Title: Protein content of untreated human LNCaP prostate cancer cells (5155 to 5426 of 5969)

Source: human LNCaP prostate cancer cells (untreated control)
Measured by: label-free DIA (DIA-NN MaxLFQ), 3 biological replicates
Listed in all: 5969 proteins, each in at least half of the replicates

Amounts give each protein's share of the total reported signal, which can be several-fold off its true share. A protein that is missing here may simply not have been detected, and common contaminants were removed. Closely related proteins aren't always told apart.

Gene	Protein id	Protein name	Abundance (ppm)	Detected in
CASZ1	Q86V15	Zinc finger protein castor homolog 1	8.6	3/3
TRMT61B	Q9BVS5	tRNA (adenine(58)-N(1))-methyltransferase, mitochondrial	8.6	3/3
TTC12	Q9H892	Tetratricopeptide repeat protein 12	8.6	3/3
BRCA1	P38398	Breast cancer type 1 susceptibility protein	8.6	3/3
ZNF346	Q9UL40	Zinc finger protein 346	8.6	3/3
FAM20B	O75063	Glycosaminoglycan xylosylkinase	8.6	3/3
ZC3H13	Q5T200	Zinc finger CCCH domain-containing protein 13	8.6	3/3
DDX43	Q9NXZ2	Probable ATP-dependent RNA helicase DDX43	8.5	3/3
MARF1	Q9Y4F3	Meiosis regulator and mRNA stability factor 1	8.5	3/3
TRUB2	O95900	Pseudouridylate synthase TRUB2, mitochondrial	8.5	3/3
WWP1	Q9H0M0	NEDD4-like E3 ubiquitin-protein ligase WWP1	8.5	3/3
TSR3	Q9UJK0	18S rRNA aminocarboxypropyltransferase	8.5	3/3
MIER1	Q8N108	Mesoderm induction early response protein 1	8.5	3/3
FAM234A	Q9H0X4	Protein FAM234A	8.5	3/3
RBM19	Q9Y4C8	Probable RNA-binding protein 19	8.5	3/3
GTPBP6	O43824	Putative GTP-binding protein 6	8.5	3/3
SLC39A3	Q9BRY0	Zinc transporter ZIP3	8.5	3/3
SETMAR	Q53H47	Histone-lysine N-methyltransferase SETMAR	8.5	3/3
FHIP2B	Q86V87	FHF complex subunit HOOK-interacting protein 2B	8.5	3/3
RBMXL1	Q96E39	RNA binding motif protein, X-linked-like-1	8.4	3/3
KMT2A	Q03164	Histone-lysine N-methyltransferase 2A	8.4	3/3
DNMT3A	Q9Y6K1	DNA (cytosine-5)-methyltransferase 3A	8.4	3/3
CYP4F11	Q9HBI6	Cytochrome P450 4F11	8.4	3/3
MAPKAPK3	Q16644	MAP kinase-activated protein kinase 3	8.4	3/3
ZFAND6	Q6FIF0	AN1-type zinc finger protein 6	8.4	3/3
EPS8	Q12929	Epidermal growth factor receptor kinase substrate 8	8.4	3/3
TMEM68	Q96MH6	DGAT1/2-independent enzyme synthesizing storage lipids	8.4	3/3
FLCN	Q8NFG4	Folliculin	8.4	3/3
TAF5	Q15542	Transcription initiation factor TFIID subunit 5	8.4	3/3
VHL	P40337	von Hippel-Lindau disease tumor suppressor	8.4	3/3
IFT122	Q9HBG6	Intraflagellar transport protein 122 homolog	8.3	3/3
STK10	O94804	Serine/threonine-protein kinase 10	8.3	2/3
PARVA	Q9NVD7	Alpha-parvin	8.3	3/3
HAUS3	Q68CZ6	HAUS augmin-like complex subunit 3	8.3	3/3
PTPRJ	Q12913	Receptor-type tyrosine-protein phosphatase eta	8.3	3/3
SLC2A4	P14672	Solute carrier family 2, facilitated glucose transporter member 4	8.3	3/3
PRXL2B	Q8TBF2	Prostamide/prostaglandin F synthase	8.3	3/3
HEMK2	Q9Y5N5	Methyltransferase HEMK2	8.3	3/3
ANKRD13A	Q8IZ07	Ankyrin repeat domain-containing protein 13A	8.3	3/3
MICALL1	Q8N3F8	MICAL-like protein 1	8.3	3/3
RECQL5	O94762	ATP-dependent DNA helicase Q5	8.3	3/3
FGGY	Q96C11	FGGY carbohydrate kinase domain-containing protein	8.3	3/3
ECE1	P42892	Endothelin-converting enzyme 1	8.3	3/3
HABP4	Q5JVS0	Intracellular hyaluronan-binding protein 4	8.3	3/3
LATS1	O95835	Serine/threonine-protein kinase LATS1	8.3	3/3
DYNC2I2	Q96EX3	Cytoplasmic dynein 2 intermediate chain 2	8.2	3/3
NCOA6	Q14686	Nuclear receptor coactivator 6	8.2	3/3
RAB17	Q9H0T7	Ras-related protein Rab-17	8.2	3/3
CDC45	O75419	Cell division control protein 45 homolog	8.2	3/3
SESN1	Q9Y6P5	Sestrin-1	8.2	3/3
ZHX2	Q9Y6X8	Zinc fingers and homeoboxes protein 2	8.2	3/3
PTPRE	P23469	Receptor-type tyrosine-protein phosphatase epsilon	8.2	3/3
KCTD3	Q9Y597	BTB/POZ domain-containing protein KCTD3	8.2	3/3
PMF1	Q6P1K2	Polyamine-modulated factor 1	8.2	3/3
FBXO45	P0C2W1	F-box/SPRY domain-containing protein 1	8.2	3/3
TEFM	Q96QE5	Transcription elongation factor, mitochondrial	8.1	3/3
RGS10	O43665	Regulator of G-protein signaling 10	8.1	3/3
NFX1	Q12986	Transcriptional repressor NF-X1	8.1	3/3
MSH6	P52701	DNA mismatch repair protein Msh6	8.1	3/3
CYBC1	Q9BQA9	Cytochrome b-245 chaperone 1	8.1	3/3
RIPK2	O43353	Receptor-interacting serine/threonine-protein kinase 2	8.1	3/3
UBR2	Q8IWV8	E3 ubiquitin-protein ligase UBR2	8.1	3/3
USP36	Q9P275	Ubiquitin carboxyl-terminal hydrolase 36	8.1	3/3
MAGI1	Q96QZ7	Membrane-associated guanylate kinase, WW and PDZ domain-containing protein 1	8.1	3/3
GPATCH8	Q9UKJ3	G patch domain-containing protein 8	8.1	3/3
PHRF1	Q9P1Y6	PHD and RING finger domain-containing protein 1	8.1	3/3
ACTN2	P35609	Alpha-actinin-2	8	3/3
MALSU1	Q96EH3	Mitochondrial assembly of ribosomal large subunit protein 1	8	3/3
USP25	Q9UHP3	Ubiquitin carboxyl-terminal hydrolase 25	8	3/3
ALKBH4	Q9NXW9	Alpha-ketoglutarate-dependent dioxygenase alkB homolog 4	8	3/3
DTNBP1	Q96EV8	Dysbindin	8	3/3
SEPSECS	Q9HD40	O-phosphoseryl-tRNA(Sec) selenium transferase	8	3/3
RAD51	Q06609	DNA repair protein RAD51 homolog 1	8	3/3
MAD2L1BP	Q15013	MAD2L1-binding protein	8	3/3
ATP5IF1	Q9UII2	ATPase inhibitor, mitochondrial	8	3/3
SYTL1	Q8IYJ3	Synaptotagmin-like protein 1	8	3/3
KIF14	Q15058	Kinesin-like protein KIF14	8	3/3
NPEPL1	Q8NDH3	Probable aminopeptidase NPEPL1	7.9	3/3
FAM83F	Q8NEG4	Protein FAM83F	7.9	3/3
BAG1	Q99933	BAG family molecular chaperone regulator 1	7.9	3/3
LUZP1	Q86V48	Leucine zipper protein 1	7.9	3/3
HAUS1	Q96CS2	HAUS augmin-like complex subunit 1	7.9	3/3
PRNP	P04156	Major prion protein	7.9	3/3
FASTKD3	Q14CZ7	FAST kinase domain-containing protein 3, mitochondrial	7.9	3/3
PEX7	O00628	Peroxisomal targeting signal 2 receptor	7.9	3/3
NAT8L	Q8N9F0	N-acetylaspartate synthetase	7.9	3/3
SERPINF1	P36955	Pigment epithelium-derived factor	7.9	2/3
FAM111A	Q96PZ2	Serine protease FAM111A	7.9	3/3
TUFT1	Q9NNX1	Tuftelin	7.9	3/3
ALKBH6	Q3KRA9	Probable RNA/DNA demethylase ALKBH6	7.9	3/3
SLC19A2	O60779	Thiamine transporter 1	7.9	3/3
MCRIP2	Q9BUT9	MAPK regulated corepressor interacting protein 2	7.9	3/3
BECN1	Q14457	Beclin-1	7.9	3/3
GOSR2	O14653	Golgi SNAP receptor complex member 2	7.8	3/3
CCDC9	Q9Y3X0	Coiled-coil domain-containing protein 9	7.8	3/3
FHIP1B	Q8N612	FHF complex subunit HOOK-interacting protein 1B	7.8	3/3
BRF1	Q92994	Transcription factor IIIB 90 kDa subunit	7.8	3/3
NFIA	Q12857	Nuclear factor 1 A-type	7.8	3/3
COBL	O75128	Protein cordon-bleu	7.8	3/3
SMPDL3A	Q92484	Cyclic GMP-AMP phosphodiesterase SMPDL3A	7.8	3/3
RGPD5	Q99666	RANBP2-like and GRIP domain-containing protein 5/6	7.8	3/3
KLHL11	Q9NVR0	Kelch-like protein 11	7.8	3/3
CEP78	Q5JTW2	Centrosomal protein of 78 kDa	7.8	3/3
MBLAC1	A4D2B0	Metallo-beta-lactamase domain-containing protein 1	7.8	3/3
RPAP2	Q8IXW5	Putative RNA polymerase II subunit B1 CTD phosphatase RPAP2	7.8	3/3
FAM76B	Q5HYJ3	Protein FAM76B	7.8	3/3
GNPAT	O15228	Dihydroxyacetone phosphate acyltransferase	7.8	3/3
ZC3HAV1L	Q96H79	Zinc finger CCCH-type antiviral protein 1-like	7.7	3/3
ZBED1	O96006	E3 SUMO-protein ligase ZBED1	7.7	3/3
PNISR	Q8TF01	Arginine/serine-rich protein PNISR	7.7	3/3
ARHGEF10	O15013	Rho guanine nucleotide exchange factor 10	7.7	3/3
CCDC88C	Q9P219	Protein Daple	7.7	3/3
THOC7	Q6I9Y2	THO complex subunit 7	7.7	3/3
SPTY2D1	Q68D10	Protein SPT2 homolog	7.7	3/3
MAPT	P10636	Microtubule-associated protein tau	7.7	3/3
MPLKIP	Q8TAP9	M-phase-specific PLK1-interacting protein	7.7	3/3
MCL1	Q07820	Induced myeloid leukemia cell differentiation protein Mcl-1	7.7	3/3
TTC13	Q8NBP0	Tetratricopeptide repeat protein 13	7.6	3/3
GOLGA7	Q7Z5G4	Golgin subfamily A member 7	7.6	3/3
CIC	Q96RK0	Protein capicua homolog	7.6	3/3
TRIO	O75962	Triple functional domain protein	7.6	3/3
ATG16L1	Q676U5	Autophagy-related protein 16-1	7.6	3/3
ZNF592	Q92610	Zinc finger protein 592	7.6	3/3
PARP2	Q9UGN5	Poly [ADP-ribose] polymerase 2	7.6	3/3
FOXP1	Q9H334	Forkhead box protein P1	7.6	3/3
MAGEA1	P43355	Melanoma-associated antigen 1	7.6	2/3
NUMBL	Q9Y6R0	Numb-like protein	7.5	3/3
DOCK6	Q96HP0	Dedicator of cytokinesis protein 6	7.5	3/3
IBTK	Q9P2D0	Inhibitor of Bruton tyrosine kinase	7.5	3/3
ABT1	Q9ULW3	Activator of basal transcription 1	7.5	3/3
ANKH	Q9HCJ1	Mineralization regulator ANKH	7.5	3/3
GDE1	Q9NZC3	Glycerophosphodiester phosphodiesterase 1	7.5	3/3
SPPL2B	Q8TCT7	Signal peptide peptidase-like 2B	7.5	3/3
FAM174A	Q8TBP5	Membrane protein FAM174A	7.5	3/3
POLR2M	P0CAP2	DNA-directed RNA polymerase II subunit GRINL1A	7.5	3/3
TDP2	O95551	Tyrosyl-DNA phosphodiesterase 2	7.5	3/3
NDOR1	Q9UHB4	NADPH-dependent diflavin oxidoreductase 1	7.5	3/3
TASOR	Q9UK61	Protein TASOR	7.5	3/3
OS9	Q13438	Protein OS-9	7.5	3/3
BAZ2A	Q9UIF9	Bromodomain adjacent to zinc finger domain protein 2A	7.4	3/3
CCDC137	Q6PK04	Coiled-coil domain-containing protein 137	7.4	3/3
SSBP3	Q9BWW4	Single-stranded DNA-binding protein 3	7.4	3/3
PBXIP1	Q96AQ6	Pre-B-cell leukemia transcription factor-interacting protein 1	7.4	3/3
UBXN8	O00124	UBX domain-containing protein 8	7.4	3/3
KMT2D	O14686	Histone-lysine N-methyltransferase 2D	7.4	3/3
AFTPH	Q6ULP2	Aftiphilin	7.4	3/3
BAG4	O95429	BAG family molecular chaperone regulator 4	7.3	3/3
MBIP	Q9NS73	MAP3K12-binding inhibitory protein 1	7.3	3/3
SGK3	Q96BR1	Serine/threonine-protein kinase Sgk3	7.3	3/3
INO80	Q9ULG1	Chromatin-remodeling ATPase INO80	7.3	3/3
PEX10	O60683	Peroxisome biogenesis factor 10	7.3	3/3
MFSD3	Q96ES6	Major facilitator superfamily domain-containing protein 3	7.3	3/3
DHRS11	Q6UWP2	Dehydrogenase/reductase SDR family member 11	7.3	3/3
TRMT13	Q9NUP7	tRNA:m(4)X modification enzyme TRM13 homolog	7.3	3/3
TMEM35B	Q8NCS4	Transmembrane protein 35B	7.3	2/3
RRN3	Q9NYV6	RNA polymerase I-specific transcription initiation factor RRN3	7.3	3/3
ELF2	Q15723	ETS-related transcription factor Elf-2	7.3	3/3
ZFAND3	Q9H8U3	AN1-type zinc finger protein 3	7.3	3/3
FRMD8	Q9BZ67	FERM domain-containing protein 8	7.3	3/3
SLC20A2	Q08357	Sodium-dependent phosphate transporter 2	7.3	3/3
PRR12	Q9ULL5	Proline-rich protein 12	7.3	3/3
STEEP1	Q9H5V9	STING ER exit protein	7.2	3/3
ORMDL1	Q9P0S3	ORM1-like protein 1	7.2	2/3
NUP42	O15504	Nucleoporin NUP42	7.2	3/3
PUSL1	Q8N0Z8	tRNA pseudouridine synthase-like 1	7.2	3/3
LRCH3	Q96II8	DISP complex protein LRCH3	7.2	3/3
GTPBP2	Q9BX10	GTP-binding protein 2	7.2	3/3
LRRC1	Q9BTT6	Leucine-rich repeat-containing protein 1	7.2	3/3
RNF169	Q8NCN4	E3 ubiquitin-protein ligase RNF169	7.2	3/3
UNC93B1	Q9H1C4	Protein unc-93 homolog B1	7.2	3/3
TMEM208	Q9BTX3	Transmembrane protein 208	7.2	3/3
TMCO4	Q5TGY1	Transmembrane and coiled-coil domain-containing protein 4	7.2	3/3
UVRAG	Q9P2Y5	UV radiation resistance-associated gene protein	7.2	3/3
BIRC2	Q13490	Baculoviral IAP repeat-containing protein 2	7.2	3/3
CDCA3	Q99618	Cell division cycle-associated protein 3	7.2	3/3
CSTF2T	Q9H0L4	Cleavage stimulation factor subunit 2 tau variant	7.2	3/3
TDRD7	Q8NHU6	Tudor domain-containing protein 7	7.2	3/3
MPDZ	O75970	Multiple PDZ domain protein	7.1	3/3
NDUFAF1	Q9Y375	Complex I intermediate-associated protein 30, mitochondrial	7.1	3/3
SPG11	Q96JI7	Spatacsin	7.1	3/3
RSRC2	Q7L4I2	Arginine/serine-rich coiled-coil protein 2	7.1	3/3
HERPUD1	Q15011	Homocysteine-responsive endoplasmic reticulum-resident ubiquitin-like domain member 1 protein	7.1	3/3
FAM89B	Q8N5H3	Leucine repeat adapter protein 25	7.1	3/3
ZFP91	Q96JP5	E3 ubiquitin-protein ligase ZFP91	7.1	3/3
SI	P14410	Sucrase-isomaltase, intestinal	7.1	3/3
PRDM10	Q9NQV6	PR domain zinc finger protein 10	7.1	3/3
SH2D4A	Q9H788	SH2 domain-containing protein 4A	7.1	3/3
TAF2	Q6P1X5	Transcription initiation factor TFIID subunit 2	7	3/3
USP33	Q8TEY7	Ubiquitin carboxyl-terminal hydrolase 33	7	3/3
TRAFD1	O14545	TRAF-type zinc finger domain-containing protein 1	7	3/3
TRAF4	Q9BUZ4	TNF receptor-associated factor 4	7	3/3
CAMK2G	Q13555	Calcium/calmodulin-dependent protein kinase type II subunit gamma	7	3/3
TMEM63B	Q5T3F8	Mechanosensitive cation channel TMEM63B	7	3/3
YAP1	P46937	Transcriptional coactivator YAP1	7	3/3
LMBR1	Q8WVP7	Limb region 1 protein homolog	7	3/3
NDUFA7	O95182	NADH dehydrogenase [ubiquinone] 1 alpha subcomplex subunit 7	7	3/3
FEM1B	Q9UK73	Protein fem-1 homolog B	7	3/3
SETX	Q7Z333	Probable helicase senataxin	6.9	3/3
DGCR8	Q8WYQ5	Microprocessor complex subunit DGCR8	6.9	3/3
EHBP1	Q8NDI1	EH domain-binding protein 1	6.9	3/3
C2CD5	Q86YS7	C2 domain-containing protein 5	6.9	3/3
LPIN1	Q14693	Phosphatidate phosphatase LPIN1	6.9	3/3
CNOT4	O95628	CCR4-NOT transcription complex subunit 4	6.9	3/3
TMEM50A	O95807	Transmembrane protein 50A	6.9	3/3
PTPRS	Q13332	Receptor-type tyrosine-protein phosphatase S	6.9	3/3
PANX1	Q96RD7	Pannexin-1	6.9	3/3
CPEB4	Q17RY0	Cytoplasmic polyadenylation element-binding protein 4	6.9	3/3
WDR45B	Q5MNZ6	WD repeat domain phosphoinositide-interacting protein 3	6.9	3/3
CFAP36	Q96G28	Cilia- and flagella-associated protein 36	6.9	3/3
NUDT18	Q6ZVK8	8-oxo-dGDP phosphatase NUDT18	6.8	3/3
UBR3	Q6ZT12	E3 ubiquitin-protein ligase UBR3	6.8	3/3
ATG2A	Q2TAZ0	Autophagy-related protein 2 homolog A	6.8	3/3
MID1IP1	Q9NPA3	Mid1-interacting protein 1	6.8	3/3
CYTH4	Q9UIA0	Cytohesin-4	6.8	3/3
TOPBP1	Q92547	DNA topoisomerase 2-binding protein 1	6.8	3/3
GTSE1	Q9NYZ3	G2 and S phase-expressed protein 1	6.8	3/3
ARSB	P15848	Arylsulfatase B	6.8	3/3
LRRC14	Q15048	Leucine-rich repeat-containing protein 14	6.8	3/3
CXXC1	Q9P0U4	CXXC-type zinc finger protein 1	6.8	3/3
ZNF512B	Q96KM6	Zinc finger protein 512B	6.8	3/3
MYO18A	Q92614	Unconventional myosin-XVIIIa	6.8	3/3
RABL2A/RABL2B	Q9UBK7	Rab-like protein 2A	6.8	3/3
CCNL1	Q9UK58	Cyclin-L1	6.8	3/3
DHRSX	Q8N5I4	Polyprenol dehydrogenase	6.8	3/3
LPAR2	Q9HBW0	Lysophosphatidic acid receptor 2	6.7	3/3
GID8	Q9NWU2	Glucose-induced degradation protein 8 homolog	6.7	3/3
ATG13	O75143	Autophagy-related protein 13	6.7	3/3
BCAS3	Q9H6U6	BCAS3 microtubule associated cell migration factor	6.7	3/3
MACO1	Q8N5G2	Macoilin	6.7	3/3
KDM4A	O75164	Lysine-specific demethylase 4A	6.7	3/3
AGFG2	O95081	Arf-GAP domain and FG repeat-containing protein 2	6.7	3/3
GATA2	P23769	Endothelial transcription factor GATA-2	6.7	3/3
RAB30	Q15771	Ras-related protein Rab-30	6.7	3/3
PAXIP1	Q6ZW49	PAX-interacting protein 1	6.7	3/3
PCNT	O95613	Pericentrin	6.6	3/3
BRAP	Q7Z569	BRCA1-associated protein	6.6	3/3
ZER1	Q7Z7L7	Protein zer-1 homolog	6.6	2/3
CDC37L1	Q7L3B6	Hsp90 co-chaperone Cdc37-like 1	6.6	3/3
ATF2	P15336	Cyclic AMP-dependent transcription factor ATF-2	6.6	3/3
RAPH1	Q70E73	Ras-associated and pleckstrin homology domains-containing protein 1	6.6	3/3
UVSSA	Q2YD98	UV-stimulated scaffold protein A	6.6	3/3
ZFC3H1	O60293	Zinc finger C3H1 domain-containing protein	6.6	3/3
ACP3	P15309	Prostatic acid phosphatase	6.6	3/3
LRRC8D	Q7L1W4	Volume-regulated anion channel subunit LRRC8D	6.6	3/3
WDR59	Q6PJI9	GATOR2 complex protein WDR59	6.6	3/3
TRMT10A	Q8TBZ6	tRNA methyltransferase 10 homolog A	6.6	3/3
CLN3	Q13286	Battenin	6.6	3/3
TEDC1	Q86SX3	Tubulin epsilon and delta complex protein 1	6.6	3/3
KIF23	Q02241	Kinesin-like protein KIF23	6.5	3/3
MIDEAS	Q6PJG2	Mitotic deacetylase-associated SANT domain protein	6.5	3/3
HAUS7	Q99871	HAUS augmin-like complex subunit 7	6.5	3/3
POLB	P06746	DNA polymerase beta	6.5	3/3
DPYSL3	Q14195	Dihydropyrimidinase-related protein 3	6.5	3/3
TMEM135	Q86UB9	Transmembrane protein 135	6.5	3/3
ACTR6	Q9GZN1	Actin-related protein 6	6.5	3/3
SHROOM3	Q8TF72	Protein Shroom3	6.5	3/3
NHEJ1	Q9H9Q4	Non-homologous end-joining factor 1	6.5	3/3
WDR62	O43379	WD repeat-containing protein 62	6.5	3/3
NEDD4	P46934	E3 ubiquitin-protein ligase NEDD4	6.4	3/3
MED27	Q6P2C8	Mediator of RNA polymerase II transcription subunit 27	6.4	2/3
ZNF768	Q9H5H4	Zinc finger protein 768	6.4	2/3
GNB4	Q9HAV0	Guanine nucleotide-binding protein subunit beta-4	6.4	3/3
ASB3	Q9Y575	Ankyrin repeat and SOCS box protein 3	6.4	3/3
CASC3	O15234	Protein CASC3	6.4	3/3
DNAJC25	Q9H1X3	DnaJ homolog subfamily C member 25	6.4	3/3
NHLRC3	Q5JS37	NHL repeat-containing protein 3	6.4	3/3
PPL	O60437	Periplakin	6.4	3/3
CDC25C	P30307	M-phase inducer phosphatase 3	6.4	3/3
ATP5MJ	P56378	ATP synthase F(0) complex subunit j, mitochondrial	6.4	3/3
TRIP10	Q15642	Cdc42-interacting protein 4	6.3	3/3
CCDC90B	Q9GZT6	Coiled-coil domain-containing protein 90B, mitochondrial	6.3	3/3
CRYBG1	Q9Y4K1	Beta/gamma crystallin domain-containing protein 1	6.3	3/3